## Mus musculus Doublesex- and mab-3-related transcription factor 1 (Dmrt1)

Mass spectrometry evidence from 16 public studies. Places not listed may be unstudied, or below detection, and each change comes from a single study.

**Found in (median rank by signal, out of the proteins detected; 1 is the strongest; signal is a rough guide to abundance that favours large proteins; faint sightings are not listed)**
spermatogonia [rank 700 of 5900 (2 studies, 590 to 800)]
spermatocytes [rank 1500 of 7000 (1 study)]
testis [rank 2600 of 7800 (4 studies, 1200 to 3400)]
embryonic stem cells [rank 4000 of 7200 (5 studies, 3000 to 4900)]

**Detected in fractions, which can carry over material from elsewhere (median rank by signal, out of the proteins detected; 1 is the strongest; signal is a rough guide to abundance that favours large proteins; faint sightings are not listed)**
embryonic stem cells, chromatin [rank 900 of 7900 (1 study)]

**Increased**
2i + LIF medium vs serum + LIF medium [chromatin purified by SPACE from 46C mouse embryonic stem cells]: 2-fold (n=2)
early pachytene vs zygotene spermatocytes [sorted male germ cells from mouse testis]: 1.6-fold (n=3)

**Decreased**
24 h of epiblast-like cell induction vs untreated [mouse embryonic stem cells (E14TG2a) differentiated towards epiblast-like cells]: 2.8-fold (n=4)
zygotene vs leptotene spermatocytes [sorted male germ cells from mouse testis]: 9.2-fold (n=3)

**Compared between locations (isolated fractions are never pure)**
BFP-positive vs reporter-negative cells [FACS-sorted cells from mouse embryonic stem cell-derived gastruloids]: quantified only in BFP-positive (n=3)

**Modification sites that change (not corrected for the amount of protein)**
S323 phosphorylation (Q9QZ59): cisplatin (5 µM, 4 h) vs untreated [mouse embryonic stem cells grown in SILAC medium]: 1.7-fold higher (n=6)
S323 phosphorylation (Q9QZ59): etoposide (0.5 µM, 4 h) vs untreated [mouse embryonic stem cells grown in SILAC medium]: 2.3-fold higher (n=2)
S84 phosphorylation (UID22069): 0.1 Gy X-rays vs unirradiated, 0.5 h after irradiation [mouse IB10 embryonic stem cells]: 2.1-fold lower (n=6)